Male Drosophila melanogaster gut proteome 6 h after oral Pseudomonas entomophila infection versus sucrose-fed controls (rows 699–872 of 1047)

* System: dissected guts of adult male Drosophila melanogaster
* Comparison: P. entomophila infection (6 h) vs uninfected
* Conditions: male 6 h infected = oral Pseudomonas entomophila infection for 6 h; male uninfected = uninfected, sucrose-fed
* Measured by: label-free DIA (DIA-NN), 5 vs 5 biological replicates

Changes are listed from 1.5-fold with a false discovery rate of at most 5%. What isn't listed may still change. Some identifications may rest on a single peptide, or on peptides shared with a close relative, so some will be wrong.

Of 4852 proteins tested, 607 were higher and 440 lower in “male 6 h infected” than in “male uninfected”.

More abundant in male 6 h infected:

| gene name | description | matched species | fold change | replicates agreeing |
| --- | --- | --- | --- | --- |
| Dmel\CG5577 | GH10306p | Drosophila melanogaster | 1.7-fold | 5/5 |
| mts | Serine/threonine-protein phosphatase PP2A | Drosophila melanogaster | 1.7-fold | 5/5 |
| clone | Large proline-rich protein BAG6 | Drosophila melanogaster | 1.7-fold | 5/5 |
| CG10417 | Probable protein phosphatase CG10417 | Drosophila melanogaster | 1.7-fold | 5/5 |
| Dmel\CG6834 | FI23918p1 | Drosophila melanogaster | 1.7-fold | 5/5 |
| Dmel\CG5921 | Uncharacterized protein, isoform D | Drosophila melanogaster | 1.7-fold | 5/5 |
| Herc4 | HECT and RLD domain containing E3 ubiquitin ligase 4, isoform C | Drosophila melanogaster | 1.7-fold | 5/5 |
| Dmel\CG11594 | FGGY carbohydrate kinase domain-containing protein | Drosophila melanogaster | 1.7-fold | 5/5 |
| Nt5a | 5'-nucleotidase domain-containing protein 1 | Drosophila melanogaster | 1.7-fold | 5/5 |
| Archease | Protein archease-like | Drosophila melanogaster | 1.7-fold | 5/5 |
| Mccc1 | GM14617p | Drosophila melanogaster | 1.7-fold | 5/5 |
| Sms | Spermine synthase, isoform D | Drosophila melanogaster | 1.7-fold | 5/5 |
| mdlc | CG4973 protein | Drosophila melanogaster | 1.7-fold | 5/5 |
| Fim | FI19014p1 | Drosophila melanogaster | 1.7-fold | 5/5 |
| Coq5 | 2-methoxy-6-polyprenyl-1,4-benzoquinol methylase, mitochondrial | Drosophila melanogaster | 1.7-fold | 5/5 |
| S6k | Ribosomal protein S6 kinase | Drosophila melanogaster | 1.7-fold | 5/5 |
| DCP1 | Decapping protein 1, isoform A | Drosophila melanogaster | 1.7-fold | 5/5 |
| Hykk | Hydroxylysine kinase | Drosophila melanogaster | 1.7-fold | 5/5 |
| 62D9.a | GH16463p | Drosophila melanogaster | 1.7-fold | 5/5 |
| alpha-Est7 | Carboxylic ester hydrolase | Drosophila melanogaster | 1.7-fold | 5/5 |
| TER94 | Transitional endoplasmic reticulum ATPase TER94 | Drosophila melanogaster | 1.7-fold | 5/5 |
| Gclc | Glutamate--cysteine ligase | Drosophila melanogaster | 1.7-fold | 5/5 |
| Adk2 | Adenosine kinase | Drosophila melanogaster | 1.7-fold | 5/5 |
| Dbp21E2 | DEAD box protein 21E2 | Drosophila melanogaster | 1.7-fold | 5/5 |
| sfl | Bifunctional heparan sulfate N-deacetylase/N-sulfotransferase | Drosophila melanogaster | 1.7-fold | 4/4 |
| NdufA3 | NADH dehydrogenase [ubiquinone] 1 alpha subcomplex subunit 3 | Drosophila melanogaster | 1.7-fold | 5/5 |
| betaggt-I | Geranylgeranyl transferase type-1 subunit beta | Drosophila melanogaster | 1.7-fold | 5/5 |
| CRAT | Carnitine O-Acetyl-Transferase, isoform A | Drosophila melanogaster | 1.7-fold | 5/5 |
| Got2 | Aspartate aminotransferase | Drosophila melanogaster | 1.7-fold | 5/5 |
| Atg5 | Autophagy protein 5 | Drosophila melanogaster | 1.7-fold | 5/5 |
| gro | Protein groucho | Drosophila melanogaster | 1.7-fold | 5/5 |
| Gale | UDP-glucose 4-epimerase | Drosophila melanogaster | 1.7-fold | 5/5 |
| Tango2 | Transport and Golgi organization protein 2 | Drosophila melanogaster | 1.7-fold | 5/5 |
| Rpn11 | 26S proteasome non-ATPase regulatory subunit 14 | Drosophila melanogaster | 1.7-fold | 5/5 |
| nclb | Periodic tryptophan protein 1 homolog | Drosophila melanogaster | 1.7-fold | 5/5 |
| blw | ATP synthase subunit alpha, mitochondrial | Drosophila melanogaster | 1.7-fold | 5/5 |
| Atg16 | Autophagy-related 16, isoform F | Drosophila melanogaster | 1.7-fold | 5/5 |
| Lamtor1 | Ragulator complex protein LAMTOR1 | Drosophila melanogaster | 1.7-fold | 5/5 |
| Mdh2 | Malate dehydrogenase, mitochondrial | Drosophila melanogaster | 1.7-fold | 5/5 |
| c(3)G | Crossover suppressor on 3 of Gowen | Drosophila melanogaster | 1.7-fold | 3/3 |
| dnc | 3',5'-cyclic-AMP phosphodiesterase, isoform I | Drosophila melanogaster | 1.7-fold | 5/5 |
| mxt | Eukaryotic translation initiation factor 4E-binding protein Mextli | Drosophila melanogaster | 1.7-fold | 5/5 |
| Ech1 |  | Drosophila melanogaster | 1.7-fold | 5/5 |
| Tomosyn | Tomosyn, isoform C | Drosophila melanogaster | 1.7-fold | 5/5 |
| Dmel\CG8613 | RE10908p | Drosophila melanogaster | 1.7-fold | 5/5 |
| P5cr-2 | Pyrroline-5-carboxylate reductase | Drosophila melanogaster | 1.7-fold | 5/5 |
| Phb1 | Prohibitin 1 | Drosophila melanogaster | 1.7-fold | 5/5 |
| Rpt5 | 26S proteasome regulatory complex subunit p50 | Drosophila melanogaster | 1.7-fold | 5/5 |
| Irk3 | Inwardly rectifying potassium channel 3, isoform D | Drosophila melanogaster | 1.7-fold | 4/5 |
| Pde8 | High affinity cAMP-specific and IBMX-insensitive 3',5'-cyclic phosphodiesterase 8 | Drosophila melanogaster | 1.7-fold | 5/5 |
| Gk1 | Glycerol kinase | Drosophila melanogaster | 1.7-fold | 5/5 |
| JYalpha | Sodium/potassium-transporting ATPase subunit alpha | Drosophila melanogaster | 1.7-fold | 5/5 |
| Ar5 | LD24679p | Drosophila melanogaster | 1.7-fold | 5/5 |
| Aldh | Aldehyde dehydrogenase | Drosophila melanogaster | 1.7-fold | 5/5 |
| p24-1 | P24-related-1, isoform A | Drosophila melanogaster | 1.7-fold | 5/5 |
| PAN2 | PAN2-PAN3 deadenylation complex catalytic subunit PAN2 | Drosophila melanogaster | 1.7-fold | 5/5 |
| MTPAP | Poly(A) RNA polymerase, mitochondrial | Drosophila melanogaster | 1.7-fold | 5/5 |
| imd | Protein immune deficiency | Drosophila melanogaster | 1.7-fold | 5/5 |
| Acox57D-d | Acyl-coenzyme A oxidase | Drosophila melanogaster | 1.7-fold | 5/5 |
| Dmel\CG31974 | Uncharacterized protein, isoform D | Drosophila melanogaster | 1.7-fold | 5/5 |
| Ugt35A1 | LD21102p | Drosophila melanogaster | 1.7-fold | 5/5 |
| Ppcs | Phosphopantothenoylcysteine synthetase, isoform C | Drosophila melanogaster | 1.7-fold | 5/5 |
| Irp-1A | Cytoplasmic aconitate hydratase | Drosophila melanogaster | 1.7-fold | 5/5 |
| rpoB | DNA-directed RNA polymerase subunit beta | Pseudomonas entomophila | 1.7-fold | 5/5 |
| RanBPM | Ran-binding proteins 9/10 homolog | Drosophila melanogaster | 1.7-fold | 5/5 |
| Fpgs | Folylpolyglutamate synthase | Drosophila melanogaster | 1.6-fold | 5/5 |
| Dmel\CG6465 | N-acyl-aliphatic-L-amino acid amidohydrolase | Drosophila melanogaster | 1.6-fold | 5/5 |
| Coq6 | Ubiquinone biosynthesis monooxygenase COQ6, mitochondrial | Drosophila melanogaster | 1.6-fold | 5/5 |
| Acat2 | Uncharacterized protein | Drosophila melanogaster | 1.6-fold | 5/5 |
| EG:BACH48C10.5 | Uncharacterized protein, isoform F | Drosophila melanogaster | 1.6-fold | 5/5 |
| CkIIbeta | Casein kinase II subunit beta | Drosophila melanogaster | 1.6-fold | 5/5 |
| Mecr | Enoyl-[acyl-carrier-protein] reductase, mitochondrial | Drosophila melanogaster | 1.6-fold | 5/5 |
| Tig | Tiggrin | Drosophila melanogaster | 1.6-fold | 5/5 |
| Dmel\CG5611 | IP11341p | Drosophila melanogaster | 1.6-fold | 5/5 |
| Miga | Mitoguardin | Drosophila melanogaster | 1.6-fold | 5/5 |
| Dmel\CG5149 | MTOR-associated protein MEAK7 | Drosophila melanogaster | 1.6-fold | 5/5 |
| Marc | FI02892p | Drosophila melanogaster | 1.6-fold | 5/5 |
| Shawn | Solute carrier family 25 protein Shawn | Drosophila melanogaster | 1.6-fold | 5/5 |
| Cyp9b1 | Cytochrome P450 9b1 | Drosophila melanogaster | 1.6-fold | 5/5 |
| Arc2 | Activity-regulated cytoskeleton associated protein 2 | Drosophila melanogaster | 1.6-fold | 5/5 |
| rogdi | Protein rogdi | Drosophila melanogaster | 1.6-fold | 5/5 |
| Argl | Argininosuccinate lyase, isoform B | Drosophila melanogaster | 1.6-fold | 5/5 |
| Elp4 | Elongator complex protein 4 | Drosophila melanogaster | 1.6-fold | 5/5 |
| Dmel\CG9512 | GH11762p | Drosophila melanogaster | 1.6-fold | 5/5 |
| Vap33 | LD30122p | Drosophila melanogaster | 1.6-fold | 5/5 |
| puml | Pummelig, isoform A | Drosophila melanogaster | 1.6-fold | 5/5 |
| CG3434 | Queuine tRNA-ribosyltransferase accessory subunit 2 | Drosophila melanogaster | 1.6-fold | 5/5 |

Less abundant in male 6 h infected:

| gene | description | matched species | fold change | replicates agreeing |
| --- | --- | --- | --- | --- |
| Lamp1 | Lysosome-associated membrane glycoprotein 5 | Drosophila melanogaster | 1.7-fold | 5/5 |
| anon-SAGE:Wang-110 | trypsin | Drosophila melanogaster | 1.7-fold | 5/5 |
| RpL29 | Large ribosomal subunit protein eL29 | Drosophila melanogaster | 1.7-fold | 5/5 |
| Tom6 | GEO13367p1 | Drosophila melanogaster | 1.7-fold | 5/5 |
| His3.3A/His3.3B/His3 | Histone H3.3A | Drosophila melanogaster | 1.7-fold | 5/5 |
| Trs33 | Trafficking protein particle complex subunit 6B | Drosophila melanogaster | 1.7-fold | 5/5 |
| Grx5 | Glutaredoxin-related protein 5, mitochondrial | Drosophila melanogaster | 1.7-fold | 5/5 |
| Surf4 | Surfeit locus protein 4 homolog | Drosophila melanogaster | 1.7-fold | 5/5 |
| Ubqn | Ubiquilin-like protein | Drosophila melanogaster | 1.7-fold | 5/5 |
| drn | Doctor no, isoform B | Drosophila melanogaster | 1.7-fold | 4/4 |
| CG3527 | Ribosomal RNA small subunit methyltransferase NEP1 | Drosophila melanogaster | 1.7-fold | 5/5 |
| Dmel\CG10375 | LD07883p | Drosophila melanogaster | 1.7-fold | 5/5 |
| zf30C | LD23102p | Drosophila melanogaster | 1.7-fold | 5/5 |
| CG3224 | Zinc finger protein 593 homolog | Drosophila melanogaster | 1.7-fold | 5/5 |
| His1 | Histone H1 | Drosophila melanogaster | 1.7-fold | 5/5 |
| ND-PDSW | NADH dehydrogenase [ubiquinone] 1 beta subcomplex subunit 10 | Drosophila melanogaster | 1.7-fold | 5/5 |
| dpy | Dumpy, isoform Q | Drosophila melanogaster | 1.7-fold | 5/5 |
| betaGlu | Beta-glucuronidase | Drosophila melanogaster | 1.7-fold | 5/5 |
| Acbp5 | Acyl-CoA binding protein 5 | Drosophila melanogaster | 1.7-fold | 5/5 |
| Dmel\CG17272 | Myosin-2 essential light chain | Drosophila melanogaster | 1.7-fold | 5/5 |
| RpL34a | 60S ribosomal protein L34 | Drosophila melanogaster | 1.7-fold | 5/5 |
| MBD-like | Methyl-CpG binding domain protein-like, isoform C | Drosophila melanogaster | 1.7-fold | 3/3 |
| pdxB | Erythronate-4-phosphate dehydrogenase | Pseudomonas entomophila | 1.7-fold | 5/5 |
| COX7A | Cytochrome c oxidase subunit 7A, mitochondrial | Drosophila melanogaster | 1.7-fold | 5/5 |
| Acbp2 | Acyl-CoA-binding protein homolog | Drosophila melanogaster | 1.7-fold | 5/5 |
| EG:103E12.2 | GH18858p | Drosophila melanogaster | 1.7-fold | 5/5 |
| fat-spondin | Spondin-1 | Drosophila melanogaster | 1.7-fold | 4/4 |
| Dmel\CG34132 | Mitochondrial import inner membrane translocase subunit | Drosophila melanogaster | 1.7-fold | 5/5 |
| RpS12 | Small ribosomal subunit protein eS12 | Drosophila melanogaster | 1.7-fold | 5/5 |
| nebu | HL01062p | Drosophila melanogaster | 1.7-fold | 5/5 |
| Dmel\CG8237 | LD27256p | Drosophila melanogaster | 1.7-fold | 5/5 |
| Srp14 | Signal recognition particle 14 kDa protein | Drosophila melanogaster | 1.7-fold | 5/5 |
| Ctns | Cystinosin | Drosophila melanogaster | 1.6-fold | 5/5 |
| LSm7 | U6 snRNA-associated Sm-like protein LSm7 | Drosophila melanogaster | 1.6-fold | 5/5 |
| CG9416-PA | FXNA-like protease | Drosophila melanogaster | 1.6-fold | 5/5 |
| Dmel\CG17930 | LP08815p | Drosophila melanogaster | 1.6-fold | 5/5 |
| anon-WO0140519.208 | LD45181p | Drosophila melanogaster | 1.6-fold | 5/5 |
| Hat1 | Histone acetyltransferase type B catalytic subunit | Drosophila melanogaster | 1.6-fold | 5/5 |
| CG5134 | Uncharacterized protein, isoform A | Drosophila melanogaster | 1.6-fold | 5/5 |
| Obp99c | GEO07291p1 | Drosophila melanogaster | 1.6-fold | 5/5 |
| CG14286 | UPF0488 protein CG14286 | Drosophila melanogaster | 1.6-fold | 5/5 |
| cad | Homeotic protein caudal | Drosophila melanogaster | 1.6-fold | 2/2 |
| Sod3 | Extracellular superoxide dismutase [Cu-Zn] | Drosophila melanogaster | 1.6-fold | 5/5 |
| CG4622 | Zinc finger CCHC domain-containing protein 8 homolog | Drosophila melanogaster | 1.6-fold | 5/5 |
| CG33169 | Single-pass membrane and coiled-coil domain-containing protein 4 homolog | Drosophila melanogaster | 1.6-fold | 5/5 |
| ADD1 | ADD domain-containing protein 1, isoform A | Drosophila melanogaster | 1.6-fold | 5/5 |
| XNP | Transcriptional regulator ATRX homolog | Drosophila melanogaster | 1.6-fold | 5/5 |
| BcDNA:RE41194 | GEO07745p1 | Drosophila melanogaster | 1.6-fold | 5/5 |
| Dmel\CG7739 | RE36966p | Drosophila melanogaster | 1.6-fold | 5/5 |
| Dmel\CG13014 | RE09848p | Drosophila melanogaster | 1.6-fold | 5/5 |
| Dmel\CG8785 | GH04538p | Drosophila melanogaster | 1.6-fold | 5/5 |
| Dmel\CG9344 | U6 snRNA-associated Sm-like protein LSm6 | Drosophila melanogaster | 1.6-fold | 5/5 |
| Prp40 | LD24714p | Drosophila melanogaster | 1.6-fold | 5/5 |
| Spase12 | Signal peptidase complex subunit 1 | Drosophila melanogaster | 1.6-fold | 5/5 |
| Fkbp14 | Peptidylprolyl isomerase | Drosophila melanogaster | 1.6-fold | 5/5 |
| Roc1a | RING-box protein 1A | Drosophila melanogaster | 1.6-fold | 5/5 |
| Manf | Mesencephalic astrocyte-derived neurotrophic factor homolog | Drosophila melanogaster | 1.6-fold | 5/5 |
| NimB2 | HL01444p | Drosophila melanogaster | 1.6-fold | 5/5 |
| Chmp1 | Charged multivesicular body protein 1, isoform A | Drosophila melanogaster | 1.6-fold | 5/5 |
| Dmel\CG42394 | HDC12925 | Drosophila melanogaster | 1.6-fold | 5/5 |
| CrebB | Cyclic AMP response element-binding protein B | Drosophila melanogaster | 1.6-fold | 5/5 |
| Adgf-A | Adenosine deaminase | Drosophila melanogaster | 1.6-fold | 5/5 |
| Non3 | Ribosome production factor 2 homolog | Drosophila melanogaster | 1.6-fold | 5/5 |
| Pal2 | Peptidyl-alpha-hydroxyglycine alpha-amidating lyase 2 | Drosophila melanogaster | 1.6-fold | 5/5 |
| cu | Nocturnin | Drosophila melanogaster | 1.6-fold | 5/5 |
| Ccdc58 | Protein MIX23 | Drosophila melanogaster | 1.6-fold | 5/5 |
| HmgD/HmgZ | High mobility group protein D | Drosophila melanogaster | 1.6-fold | 5/5 |
| Spase25 | Signal peptidase complex subunit 2 | Drosophila melanogaster | 1.6-fold | 5/5 |
| Der-2 | Derlin | Drosophila melanogaster | 1.6-fold | 5/5 |
| M1BP | LD30467p | Drosophila melanogaster | 1.6-fold | 5/5 |
| foxo | Forkhead box protein O | Drosophila melanogaster | 1.6-fold | 4/4 |
| Dmel\CG15117 | Beta-glucuronidase | Drosophila melanogaster | 1.6-fold | 5/5 |
| ND-B18 | NADH dehydrogenase [ubiquinone] 1 beta subcomplex subunit 7 | Drosophila melanogaster | 1.6-fold | 5/5 |
| RpS27A/RpL40 | Ubiquitin-ribosomal protein eS31 fusion protein | Drosophila melanogaster | 1.6-fold | 5/5 |
| BEST:LD29996 | GH21273p | Drosophila melanogaster | 1.6-fold | 5/5 |
| Dmel\CG9915 | Uncharacterized protein, isoform B | Drosophila melanogaster | 1.6-fold | 5/5 |
| Stt3A | Dolichyl-diphosphooligosaccharide--protein glycotransferase | Drosophila melanogaster | 1.6-fold | 5/5 |
| Ent2 | Equilibrative nucleoside transporter 2, isoform A | Drosophila melanogaster | 1.6-fold | 5/5 |
| vanin-like | Vanin-like protein 1 | Drosophila melanogaster | 1.6-fold | 5/5 |
| Phm | Peptidylglycine alpha-hydroxylating monooxygenase | Drosophila melanogaster | 1.6-fold | 5/5 |
| Top3alpha | DNA topoisomerase 3-alpha | Drosophila melanogaster | 1.6-fold | 4/4 |
| CNT2 | Sodium/nucleoside cotransporter | Drosophila melanogaster | 1.6-fold | 5/5 |
| lolal | Longitudinals lacking protein-like | Drosophila melanogaster | 1.6-fold | 5/5 |
| Dmel\CG2972 | RNA-binding protein NOB1 | Drosophila melanogaster | 1.6-fold | 5/5 |
| BcDNA:RE07994 | Nucleolar protein 16 | Drosophila melanogaster | 1.6-fold | 5/5 |
| EG:100G10.1 | EG:100G10.1 protein | Drosophila melanogaster | 1.6-fold | 5/5 |
| PSEEN3024 | UPF0145 protein PSEEN3024 | Pseudomonas entomophila | 1.6-fold | 5/5 |